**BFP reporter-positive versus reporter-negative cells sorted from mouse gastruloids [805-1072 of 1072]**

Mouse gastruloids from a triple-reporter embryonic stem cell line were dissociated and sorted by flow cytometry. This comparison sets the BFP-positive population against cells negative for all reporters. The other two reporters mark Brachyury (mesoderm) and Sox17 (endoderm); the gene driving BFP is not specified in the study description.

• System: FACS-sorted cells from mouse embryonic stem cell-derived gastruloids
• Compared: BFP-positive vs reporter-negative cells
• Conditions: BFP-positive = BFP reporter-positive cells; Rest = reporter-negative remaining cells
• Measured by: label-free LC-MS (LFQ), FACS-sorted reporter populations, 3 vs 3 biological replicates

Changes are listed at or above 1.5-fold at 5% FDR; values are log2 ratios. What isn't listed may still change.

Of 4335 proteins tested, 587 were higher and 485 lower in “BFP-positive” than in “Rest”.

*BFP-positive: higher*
Srpra (Signal recognition particle receptor subunit alpha): +0.8, 3/3 agree, q=0.001; Hagh (Hydroxyacylglutathione hydrolase, mitochondrial): +0.8, 3/3 agree, q=0.003; Brca1 (Breast cancer type 1 susceptibility protein homolog): +0.8, 3/3 agree, q=0.001; Hdac6 (Protein deacetylase HDAC6): +0.8, 3/3 agree, q=3e-05; Lrrc57 (Leucine-rich repeat-containing protein 57): +0.8, 3/3 agree, q=0.004; Dnmt3b (DNA (cytosine-5)-methyltransferase 3B): +0.8, 3/3 agree, q=7e-05; Chka (Choline kinase alpha): +0.8, 3/3 agree, q=0.03; Gsr (Glutathione reductase, mitochondrial): +0.8, 3/3 agree, q=2e-05; Rbms2 (RNA-binding motif, single-stranded-interacting protein 2): +0.8, 2/2 agree, q=0.007; Atl3 (Atlastin-3): +0.8, 3/3 agree, q=0.002; Arln (Sarcoplasmic/endoplasmic reticulum calcium ATPase regulator ARLN): +0.8, 3/3 agree, q=0.003; Ak4 (Adenylate kinase 4, mitochondrial): +0.8, 3/3 agree, q=0.0003; Tlk2 (Serine/threonine-protein kinase tousled-like 2): +0.8, 3/3 agree, q=0.02; Dstn (Destrin): +0.8, 3/3 agree, q=0.0001; Rsl24d1 (Probable ribosome biogenesis protein RLP24): +0.8, 3/3 agree, q=0.008; Bax (Apoptosis regulator BAX): +0.8, 3/3 agree, q=0.0001; Galk1 (Galactokinase): +0.8, 3/3 agree, q=0.002; Lap3 (Cytosol aminopeptidase): +0.8, 3/3 agree, q=1e-05; Qtrt1 (Queuine tRNA-ribosyltransferase catalytic subunit 1): +0.8, 3/3 agree, q=0.0002; Ube2d3 (Ubiquitin-conjugating enzyme E2 D3): +0.8, 3/3 agree, q=0.0003; Znf106 (Zinc finger protein 106): +0.8, 3/3 agree, q=0.01; Psme1 (Proteasome activator complex subunit 1): +0.8, 3/3 agree, q=4e-05; Ciao1 (Probable cytosolic iron-sulfur protein assembly protein CIAO1): +0.8, 3/3 agree, q=0.0009.
Ppic (Peptidyl-prolyl cis-trans isomerase C): +0.8, 3/3 agree, q=0.005; Zswim4 (Zinc finger SWIM domain-containing protein 4): +0.8, 3/3 agree, q=0.03; Ube2c (Ubiquitin-conjugating enzyme E2 C): +0.8, 3/3 agree, q=0.0002; Ptpn6 (Tyrosine-protein phosphatase non-receptor type 6): +0.7, 3/3 agree, q=0.0002; Cox15 (Heme A synthase COX15): +0.7, 3/3 agree, q=0.01; Btf3 (Transcription factor BTF3): +0.7, 3/3 agree, q=0.0005; Fam169a (Soluble lamin-associated protein of 75 kDa): +0.7, 3/3 agree, q=0.0002; Carnmt1 (Carnosine N-methyltransferase): +0.7, 3/3 agree, q=0.0002; Fdft1 (Squalene synthase): +0.7, 3/3 agree, q=0.0007; Fbxo22 (F-box only protein 22): +0.7, 3/3 agree, q=0.0002; Uba2 (SUMO-activating enzyme subunit 2): +0.7, 3/3 agree, q=6e-06; Rps15 (Small ribosomal subunit protein uS19): +0.7, 3/3 agree, q=0.001; Pak4 (Serine/threonine-protein kinase PAK 4): +0.7, 3/3 agree, q=0.0009; Snrpc (U1 small nuclear ribonucleoprotein C): +0.7, 3/3 agree, q=0.002; Eef1akmt1 (EEF1A lysine methyltransferase 1): +0.7, 3/3 agree, q=0.006; Kif20b (Kinesin-like protein KIF20B): +0.7, 3/3 agree, q=0.006; Necap1 (Adaptin ear-binding coat-associated protein 1): +0.7, 3/3 agree, q=0.001; Aldoa (Fructose-bisphosphate aldolase A): +0.7, 3/3 agree, q=3e-05; Kif22 (Kinesin-like protein KIF22): +0.7, 3/3 agree, q=0.0002; Upf2 (Regulator of nonsense transcripts 2): +0.7, 3/3 agree, q=0.004; Etfb (Electron transfer flavoprotein subunit beta): +0.7, 3/3 agree, q=3e-05; Nmt2 (Glycylpeptide N-tetradecanoyltransferase 2): +0.7, 3/3 agree, q=0.0001; Mnat1 (CDK-activating kinase assembly factor MAT1): +0.7, 3/3 agree, q=0.0002.
Tor1aip2 (Torsin-1A-interacting protein 2, isoform IFRG15): +0.7, 2/2 agree, q=0.008; Nufip2 (FMR1-interacting protein NUFIP2): +0.7, 3/3 agree, q=8e-05; Txlng (Gamma-taxilin): +0.7, 3/3 agree, q=0.0008; Dbt (Lipoamide acyltransferase component of branched-chain alpha-keto acid dehydrogenase complex, mitochondrial): +0.7, 3/3 agree, q=0.003; Wdr82 (WD repeat-containing protein 82): +0.7, 3/3 agree, q=7e-05; Slc25a13 (Electrogenic aspartate/glutamate antiporter SLC25A13, mitochondrial): +0.7, 3/3 agree, q=5e-05; Ubr2 (E3 ubiquitin-protein ligase UBR2): +0.7, 3/3 agree, q=0.0009; Gnl3l (Guanine nucleotide-binding protein-like 3-like protein): +0.7, 3/3 agree, q=0.0003; Arhgef1 (Rho guanine nucleotide exchange factor 1): +0.7, 3/3 agree, q=0.0005; Gpn1 (GPN-loop GTPase 1): +0.7, 3/3 agree, q=0.0008; Tuba1a (Tubulin alpha-1A chain): +0.7, 3/3 agree, q=0.0003; Racgap1 (Rac GTPase-activating protein 1): +0.7, 3/3 agree, q=0.0006; Znf207 (BUB3-interacting and GLEBS motif-containing protein ZNF207): +0.7, 3/3 agree, q=0.004; Senp3 (Sentrin-specific protease 3): +0.7, 3/3 agree, q=0.0006; Nipsnap1 (Protein NipSnap homolog 1): +0.7, 3/3 agree, q=0.0001; Slc2a3 (Solute carrier family 2, facilitated glucose transporter member 3): +0.7, 3/3 agree, q=0.0001; Pgm2 (Phosphopentomutase): +0.7, 3/3 agree, q=0.002; Gabarapl2 (Gamma-aminobutyric acid receptor-associated protein-like 2): +0.7, 3/3 agree, q=0.007; Cbl (E3 ubiquitin-protein ligase CBL): +0.7, 3/3 agree, q=0.0006; Akap1 (A-kinase anchor protein 1, mitochondrial): +0.7, 3/3 agree, q=0.0002; Helb (DNA helicase B): +0.7, 3/3 agree, q=0.009; Grhpr (Glyoxylate reductase/hydroxypyruvate reductase): +0.7, 3/3 agree, q=0.0002; Nit2 (Omega-amidase NIT2): +0.7, 3/3 agree, q=0.0003.
Hmox1 (Heme oxygenase 1): +0.7, 3/3 agree, q=0.0003; Vasp (Vasodilator-stimulated phosphoprotein): +0.7, 3/3 agree, q=0.001; Mpi (Mannose-6-phosphate isomerase): +0.7, 3/3 agree, q=0.0007; Ddx39a (ATP-dependent RNA helicase DDX39A): +0.7, 3/3 agree, q=0.01; Tnpo2 (Transportin-2): +0.7, 3/3 agree, q=0.001; Hibadh (3-hydroxyisobutyrate dehydrogenase, mitochondrial): +0.7, 3/3 agree, q=0.0008; Lgals1 (Galectin-1): +0.7, 3/3 agree, q=0.01; Hadhb (Trifunctional enzyme subunit beta, mitochondrial): +0.7, 3/3 agree, q=6e-05; Tsr1 (Pre-rRNA-processing protein TSR1 homolog): +0.7, 3/3 agree, q=4e-05; Sae1 (SUMO-activating enzyme subunit 1): +0.7, 3/3 agree, q=3e-05; Bckdha (2-oxoisovalerate dehydrogenase subunit alpha, mitochondrial): +0.7, 3/3 agree, q=0.0003; Slirp (SRA stem-loop-interacting RNA-binding protein, mitochondrial): +0.7, 3/3 agree, q=0.002; Sgf29 (SAGA-associated factor 29): +0.7, 3/3 agree, q=0.005; Trip10 (Cdc42-interacting protein 4): +0.7, 3/3 agree, q=0.0005; Rcc2 (Protein RCC2): +0.7, 3/3 agree, q=6e-06; Gfpt2 (Glutamine--fructose-6-phosphate aminotransferase [isomerizing] 2): +0.7, 3/3 agree, q=0.005; Fbxw11 (F-box/WD repeat-containing protein 11): +0.7, 3/3 agree, q=0.002; Pnp (Purine nucleoside phosphorylase): +0.7, 3/3 agree, q=1e-05; Dnm2 (Dynamin-2): +0.7, 3/3 agree, q=0.0001; Zfp1005 (Zinc finger protein 1005): +0.7, 2/2 agree, q=0.04; Ppp2r2d (Serine/threonine-protein phosphatase 2A 55 kDa regulatory subunit B delta isoform): +0.7, 3/3 agree, q=0.05; Mmut (Methylmalonyl-CoA mutase, mitochondrial): +0.7, 3/3 agree, q=0.003; Iqgap1 (Ras GTPase-activating-like protein IQGAP1): +0.7, 3/3 agree, q=2e-05.
Incenp (Inner centromere protein): +0.7, 3/3 agree, q=0.0005; Vdac1 (Non-selective voltage-gated ion channel VDAC1): +0.7, 3/3 agree, q=3e-05; Ccdc43 (Coiled-coil domain-containing protein 43): +0.7, 3/3 agree, q=0.02; Gemin6 (Gem-associated protein 6): +0.7, 3/3 agree, q=0.02; Hadha (Trifunctional enzyme subunit alpha, mitochondrial): +0.7, 3/3 agree, q=4e-05; Txnrd1 (Thioredoxin reductase 1, cytoplasmic): +0.7, 3/3 agree, q=4e-05; Tbc1d15 (TBC1 domain family member 15): +0.7, 3/3 agree, q=0.0003; Ddx47 (Probable ATP-dependent RNA helicase DDX47): +0.7, 3/3 agree, q=0.0005; Mga (MAX gene-associated protein): +0.6, 3/3 agree, q=0.002; Ndufab1 (Acyl carrier protein, mitochondrial): +0.6, 2/2 agree, q=0.02; Prkaa1 (5'-AMP-activated protein kinase catalytic subunit alpha-1): +0.6, 3/3 agree, q=0.002; Pelp1 (Proline-, glutamic acid- and leucine-rich protein 1): +0.6, 3/3 agree, q=2e-05; Selenot (Thioredoxin reductase-like selenoprotein T): +0.6, 2/2 agree, q=0.03; Ciapin1 (Anamorsin): +0.6, 3/3 agree, q=7e-05; Sntb2 (Beta-2-syntrophin): +0.6, 3/3 agree, q=0.007; Arih2 (E3 ubiquitin-protein ligase ARIH2): +0.6, 3/3 agree, q=0.005; Edrf1 (Erythroid differentiation-related factor 1): +0.6, 3/3 agree, q=0.02; Bub1 (Mitotic checkpoint serine/threonine-protein kinase BUB1): +0.6, 3/3 agree, q=0.01; Set (Protein SET): +0.6, 3/3 agree, q=0.002; Lbr (Delta(14)-sterol reductase LBR): +0.6, 3/3 agree, q=3e-05; Znhit3 (Zinc finger HIT domain-containing protein 3): +0.6, 2/2 agree, q=0.05; Rbm27 (RNA-binding protein 27): +0.6, 3/3 agree, q=0.0007; Slc25a15 (Mitochondrial ornithine transporter 1): +0.6, 3/3 agree, q=0.02.
Adi1 (Acireductone dioxygenase): +0.6, 3/3 agree, q=0.0009; Eif4a1 (Eukaryotic initiation factor 4A-I): +0.6, 3/3 agree, q=4e-05; Coro1b (Coronin-1B): +0.6, 3/3 agree, q=0.001; Uchl3 (Ubiquitin carboxyl-terminal hydrolase isozyme L3): +0.6, 3/3 agree, q=0.0001; Aasdhppt (L-aminoadipate-semialdehyde dehydrogenase-phosphopantetheinyl transferase): +0.6, 3/3 agree, q=0.02; Nqo2 (Ribosyldihydronicotinamide dehydrogenase [quinone]): +0.6, 2/2 agree, q=0.04; Mix23 (Protein MIX23): +0.6, 3/3 agree, q=0.0003; Vps33b (Vacuolar protein sorting-associated protein 33B): +0.6, 3/3 agree, q=0.03; Rnh1 (Ribonuclease inhibitor): +0.6, 3/3 agree, q=0.0002; Ppif (Peptidyl-prolyl cis-trans isomerase F, mitochondrial): +0.6, 3/3 agree, q=0.005; Wdr18 (WD repeat-containing protein 18): +0.6, 3/3 agree, q=0.0001; Nectin2 (Nectin-2): +0.6, 3/3 agree, q=0.003; Psme4 (Proteasome activator complex subunit 4): +0.6, 3/3 agree, q=0.0002; Ywhag (14-3-3 protein gamma): +0.6, 3/3 agree, q=0.0003; Ing5 (Inhibitor of growth protein 5): +0.6, 3/3 agree, q=0.04; Hirip3 (HIRA-interacting protein 3): +0.6, 3/3 agree, q=0.004; Mak16 (Protein MAK16 homolog): +0.6, 3/3 agree, q=0.0003; Trim71 (E3 ubiquitin-protein ligase TRIM71): +0.6, 3/3 agree, q=0.0003; Sms (Spermine synthase): +0.6, 3/3 agree, q=0.0008; Rbm19 (Probable RNA-binding protein 19): +0.6, 3/3 agree, q=0.0004; Sbno1 (Protein strawberry notch homolog 1): +0.6, 3/3 agree, q=0.0006; Psme2 (Proteasome activator complex subunit 2): +0.6, 3/3 agree, q=0.0002; Picalm (Phosphatidylinositol-binding clathrin assembly protein): +0.6, 3/3 agree, q=0.0001.
Rrp15 (RRP15-like protein): +0.6, 3/3 agree, q=0.001; Acy1 (Aminoacylase-1): +0.6, 3/3 agree, q=0.005; Rnf213 (E3 ubiquitin-protein ligase RNF213): +0.6, 3/3 agree, q=0.002; Rpap1 (RNA polymerase II-associated protein 1): +0.6, 3/3 agree, q=0.002; Prune1 (Exopolyphosphatase PRUNE1): +0.6, 3/3 agree, q=0.002; Mars1 (Methionine--tRNA ligase, cytoplasmic): +0.6, 3/3 agree, q=4e-05; Dhdh (Trans-1,2-dihydrobenzene-1,2-diol dehydrogenase): +0.6, 3/3 agree, q=0.006.

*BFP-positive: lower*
Nmral1 (NmrA-like family domain-containing protein 1): -0.7, 3/3 agree, q=0.0001; Ankrd13a (Ankyrin repeat domain-containing protein 13A): -0.7, 3/3 agree, q=0.01; Vps45 (Vacuolar protein sorting-associated protein 45): -0.7, 3/3 agree, q=0.01; Ift74 (Intraflagellar transport protein 74 homolog): -0.7, 2/2 agree, q=0.02; Rnf40 (E3 ubiquitin-protein ligase BRE1B): -0.7, 3/3 agree, q=0.0009; Rbm45 (RNA-binding protein 45): -0.7, 3/3 agree, q=0.002; Elp4 (Elongator complex protein 4): -0.7, 3/3 agree, q=0.0002; Ndufb4 (NADH dehydrogenase [ubiquinone] 1 beta subcomplex subunit 4): -0.7, 2/2 agree, q=0.007; Khdrbs3 (KH domain-containing, RNA-binding, signal transduction-associated protein 3): -0.7, 3/3 agree, q=0.006; Crk (Adapter molecule crk): -0.7, 3/3 agree, q=0.0005; Glrx5 (Glutaredoxin-related protein 5, mitochondrial): -0.7, 3/3 agree, q=0.05; Prkcsh (Glucosidase 2 subunit beta): -0.7, 3/3 agree, q=4e-05; Kdelr1/Kdelr2 (ER lumen protein-retaining receptor 1): -0.7, 3/3 agree, q=0.003; Wdr55 (WD repeat-containing protein 55): -0.7, 3/3 agree, q=0.003; Anxa3 (Annexin A3): -0.7, 3/3 agree, q=0.004; Gtf3c4 (General transcription factor 3C polypeptide 4): -0.7, 3/3 agree, q=0.002; Tmem126a (Transmembrane protein 126A): -0.7, 2/2 agree, q=0.003; Znf532 (Zinc finger protein 532): -0.7, 3/3 agree, q=0.003; Synj2bp (Synaptojanin-2-binding protein): -0.7, 3/3 agree, q=0.001; Plxna1 (Plexin-A1): -0.7, 2/2 agree, q=0.01; Bcl2l13 (Bcl-2-like protein 13): -0.7, 3/3 agree, q=0.009; Fads1 (Acyl-CoA (8-3)-desaturase): -0.7, 3/3 agree, q=0.007; Dlst (Dihydrolipoyllysine-residue succinyltransferase component of 2-oxoglutarate dehydrogenase complex, mitochondrial): -0.7, 3/3 agree, q=0.0001; Papss1 (Bifunctional 3'-phosphoadenosine 5'-phosphosulfate synthase 1): -0.7, 3/3 agree, q=0.002; Ccar2 (Cell cycle and apoptosis regulator protein 2): -0.7, 3/3 agree, q=4e-05; Clasp1 (CLIP-associating protein 1): -0.7, 3/3 agree, q=7e-05; Llgl1 (Lethal(2) giant larvae protein homolog 1): -0.7, 3/3 agree, q=0.0006; Lrba (Lipopolysaccharide-responsive and beige-like anchor protein): -0.7, 3/3 agree, q=0.006.
Unk (RING finger protein unkempt homolog): -0.7, 3/3 agree, q=0.006; Rtn1 (Reticulon-1): -0.7, 3/3 agree, q=0.002; Sigmar1 (Sigma non-opioid intracellular receptor 1): -0.7, 3/3 agree, q=0.003; Hdgfl2 (Hepatoma-derived growth factor-related protein 2): -0.7, 3/3 agree, q=0.001; Atp2b1 (Plasma membrane calcium-transporting ATPase 1): -0.7, 3/3 agree, q=0.0002; Atad1 (Outer mitochondrial transmembrane helix translocase): -0.7, 3/3 agree, q=0.0004; Ap1m1 (AP-1 complex subunit mu-1): -0.7, 3/3 agree, q=0.0002; Slc7a5 (Large neutral amino acids transporter small subunit 1): -0.7, 3/3 agree, q=0.003; Sec24b (SEC24 homolog B, COPII coat complex component): -0.7, 3/3 agree, q=0.0006; Babam1 (BRISC and BRCA1-A complex member 1): -0.7, 3/3 agree, q=0.01; Scarb2 (Lysosome membrane protein 2): -0.7, 3/3 agree, q=0.01; Paip1 (Polyadenylate-binding protein-interacting protein 1): -0.7, 3/3 agree, q=0.003; Tprkb (EKC/KEOPS complex subunit Tprkb): -0.7, 3/3 agree, q=0.008; Sgta (Small glutamine-rich tetratricopeptide repeat-containing protein alpha): -0.7, 3/3 agree, q=4e-05; Lamp2 (Lysosome-associated membrane glycoprotein 2): -0.7, 3/3 agree, q=0.0008; Taf15 (TATA-binding protein-associated factor 2N): -0.7, 3/3 agree, q=0.003; Sfpq (Splicing factor, proline- and glutamine-rich): -0.7, 3/3 agree, q=1e-05; Cpne1 (Copine-1): -0.7, 3/3 agree, q=0.001; Ssrp1 (FACT complex subunit SSRP1): -0.7, 3/3 agree, q=3e-05; Psat1 (Phosphoserine aminotransferase): -0.7, 3/3 agree, q=2e-05; Rnf20 (E3 ubiquitin-protein ligase BRE1A): -0.7, 3/3 agree, q=0.004; Lsm14a (Protein LSM14 homolog A): -0.7, 3/3 agree, q=0.009; Prpf39 (Pre-mRNA-processing factor 39): -0.7, 3/3 agree, q=0.005; Arpc1a (Actin-related protein 2/3 complex subunit 1A): -0.7, 3/3 agree, q=0.001; Syne2 (Nesprin-2): -0.6, 3/3 agree, q=0.007; Sufu (Suppressor of fused homolog): -0.6, 3/3 agree, q=0.004; Rab11b/Rab11a (Ras-related protein Rab-11B): -0.6, 3/3 agree, q=4e-05; Ube2e3 (Ubiquitin-conjugating enzyme E2 E3): -0.6, 3/3 agree, q=0.003.
Esd (S-formylglutathione hydrolase): -0.6, 3/3 agree, q=6e-05; Tdrd3 (Tudor domain-containing protein 3): -0.6, 2/2 agree, q=0.04; Lsm1 (U6 snRNA-associated Sm-like protein LSm1): -0.6, 3/3 agree, q=0.005; Znf462 (Zinc finger protein 462): -0.6, 3/3 agree, q=0.002; Gpaa1 (GPI-anchor transamidase component GPAA1): -0.6, 2/2 agree, q=0.04; Gstm5 (Glutathione S-transferase Mu 5): -0.6, 3/3 agree, q=0.005; Trappc3 (Trafficking protein particle complex subunit 3): -0.6, 3/3 agree, q=0.004; Nnt (NAD(P) transhydrogenase, mitochondrial): -0.6, 3/3 agree, q=0.0001; Tab1 (TGF-beta-activated kinase 1 and MAP3K7-binding protein 1): -0.6, 2/2 agree, q=0.02; Ogfod3 (2-oxoglutarate and iron-dependent oxygenase domain-containing protein 3): -0.6, 3/3 agree, q=0.003; Pcca (Propionyl-CoA carboxylase alpha chain, mitochondrial): -0.6, 3/3 agree, q=0.002; Ube2r2 (Ubiquitin-conjugating enzyme E2 R2): -0.6, 3/3 agree, q=0.002; Clic4 (Chloride intracellular channel protein 4): -0.6, 3/3 agree, q=0.0002; Psmf1 (Proteasome inhibitor PI31 subunit): -0.6, 3/3 agree, q=0.02; Ncoa5 (Nuclear receptor coactivator 5): -0.6, 3/3 agree, q=0.0007; Ddah2 (Putative hydrolase DDAH2): -0.6, 3/3 agree, q=0.0005; Mki67 (Proliferation marker protein Ki-67): -0.6, 3/3 agree, q=4e-05; Ube3a (Ubiquitin-protein ligase E3A): -0.6, 3/3 agree, q=0.002; Pycr1 (Pyrroline-5-carboxylate reductase 1, mitochondrial): -0.6, 2/2 agree, q=0.006; Fam98b (Protein FAM98B): -0.6, 3/3 agree, q=8e-05; Rbmx2 (RNA-binding motif protein, X-linked 2): -0.6, 3/3 agree, q=0.02; Tp53bp1 (TP53-binding protein 1): -0.6, 3/3 agree, q=0.0005; Slk (STE20-like serine/threonine-protein kinase): -0.6, 3/3 agree, q=0.002; Rab10 (Ras-related protein Rab-10): -0.6, 3/3 agree, q=0.001; Cds2 (Phosphatidate cytidylyltransferase 2): -0.6, 3/3 agree, q=0.04; Ergic3 (Endoplasmic reticulum-Golgi intermediate compartment protein 3): -0.6, 3/3 agree, q=0.02; Znf771 (Zinc finger protein 771): -0.6, 3/3 agree, q=0.008; Ccdc90b (Coiled-coil domain-containing protein 90B, mitochondrial): -0.6, 2/2 agree, q=0.04.
Nup210 (Nuclear pore membrane glycoprotein 210): -0.6, 3/3 agree, q=0.0002; Cenpu (Centromere protein U): -0.6, 3/3 agree, q=0.03; Erlin1 (Erlin-1): -0.6, 2/2 agree, q=0.03; Actr1a (Alpha-centractin): -0.6, 3/3 agree, q=0.0003; Dph2 (2-(3-amino-3-carboxypropyl)histidine synthase subunit 2): -0.6, 3/3 agree, q=0.03; Gsk3b (Glycogen synthase kinase-3 beta): -0.6, 3/3 agree, q=0.002; Commd3 (COMM domain-containing protein 3): -0.6, 3/3 agree, q=0.006; H2bc4/H2bc9/H2bc14 (Histone H2B type 1-C/E/G): -0.6, 3/3 agree, q=4e-05; Wiz (Protein Wiz): -0.6, 3/3 agree, q=0.001; Ptpn12 (Tyrosine-protein phosphatase non-receptor type 12): -0.6, 2/2 agree, q=0.03; Nucb1 (Nucleobindin-1): -0.6, 3/3 agree, q=0.001; Dad1 (Dolichyl-diphosphooligosaccharide--protein glycosyltransferase subunit DAD1): -0.6, 3/3 agree, q=0.01; Zc3h7b (Zinc finger CCCH type containing 7B): -0.6, 3/3 agree, q=0.005; Rab8b (Ras-related protein Rab-8B): -0.6, 2/2 agree, q=0.03; Ptk2 (Focal adhesion kinase 1): -0.6, 3/3 agree, q=0.003; Zmpste24 (CAAX prenyl protease 1 homolog): -0.6, 3/3 agree, q=0.002; Ivns1abp (Influenza virus NS1A-binding protein homolog): -0.6, 3/3 agree, q=0.002; Slc27a4 (Long-chain fatty acid transport protein 4): -0.6, 3/3 agree, q=0.009; Rufy3 (Protein RUFY3): -0.6, 3/3 agree, q=0.03; Kif15 (Kinesin-like protein KIF15): -0.6, 3/3 agree, q=0.0003; Pimreg (Protein PIMREG): -0.6, 2/2 agree, q=0.05; Znf280c (Zinc finger protein 280C): -0.6, 3/3 agree, q=0.003; Sltm (SAFB-like transcription modulator): -0.6, 3/3 agree, q=0.003; Slc16a1 (Monocarboxylate transporter 1): -0.6, 3/3 agree, q=0.0004; Vrk2 (Serine/threonine-protein kinase VRK2): -0.6, 3/3 agree, q=0.03; Ada (Adenosine deaminase): -0.6, 3/3 agree, q=0.001; Sec61g (Protein transport protein Sec61 subunit gamma): -0.6, 2/2 agree, q=0.001; Itgb1 (Integrin beta-1): -0.6, 3/3 agree, q=0.0007.
Thyn1 (Thymocyte nuclear protein 1): -0.6, 3/3 agree, q=0.005; Rbmxl1 (RNA binding motif protein, X-linked-like-1): -0.6, 3/3 agree, q=0.0003; Etfdh (Electron transfer flavoprotein-ubiquinone oxidoreductase, mitochondrial): -0.6, 3/3 agree, q=0.01; Pm20d1 (N-fatty-acyl-amino acid synthase/hydrolase PM20D1): -0.6, 3/3 agree, q=0.008; Rabl6 (Rab-like protein 6): -0.6, 3/3 agree, q=0.01; Dock11 (Dedicator of cytokinesis protein 11): -0.6, 3/3 agree, q=0.002; Tubgcp3 (Gamma-tubulin complex component 3): -0.6, 3/3 agree, q=0.003; Plxnb2 (Plexin-B2): -0.6, 2/2 agree, q=0.02; Klc2 (Kinesin light chain 2): -0.6, 3/3 agree, q=0.008; Zc3h13 (Zinc finger CCCH domain-containing protein 13): -0.6, 3/3 agree, q=0.004; Chchd6 (MICOS complex subunit Mic25): -0.6, 3/3 agree, q=0.003.